CELE_R12C12.5 – Charged multivesicular body protein 4b, Caenorhabditis elegans

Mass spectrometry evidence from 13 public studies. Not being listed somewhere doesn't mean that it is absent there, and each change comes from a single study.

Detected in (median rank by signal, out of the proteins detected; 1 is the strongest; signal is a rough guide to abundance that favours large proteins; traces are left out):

- dauer larva — rank 1500 of 3100 (1 study)
- whole organism — rank 2100 of 4800 (4 studies, 1600 to 2300)
- larva — rank 2200 of 3300 (1 study)
- whole animal — rank 3000 of 5500 (2 studies, 2900 to 3100)
- whole body — rank 3000 of 5100 (3 studies, 2100 to 3300)
- young adult — rank 3300 of 5200 (2 studies, 3000 to 3600)

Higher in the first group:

- day 5 vs day 1 of adulthood, wild type, in whole adult C. elegans worms: 1.5× (n=4)

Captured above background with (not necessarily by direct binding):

- DAF-16::TurboID pull-down vs control line pull-down, wild-type background, in streptavidin pull-downs of biotinylated proteins from whole Caenorhabditis elegans animals: quantified only in DAF-16 wild type (n=3)
- DAF-16::TurboID pull-down in daf-2(e1370) vs control line pull-down, in streptavidin pull-downs of biotinylated proteins from whole Caenorhabditis elegans animals: quantified only in DAF-16 daf-2 (n=3)